# AKR1C26 (Morphine-6-dehydrogenase) in Oryctolagus cuniculus

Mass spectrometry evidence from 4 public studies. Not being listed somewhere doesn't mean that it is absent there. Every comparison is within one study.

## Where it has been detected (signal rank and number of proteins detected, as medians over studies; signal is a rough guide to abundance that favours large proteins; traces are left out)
  liver (Oryctolagus cuniculus with Rabbit haemorrhagic disease virus)  #38 of 1200 (1 study)
  liver  #58 of 800 (3 studies, 19 to 69)
  heart left ventricle  #1300 of 4300 (1 study)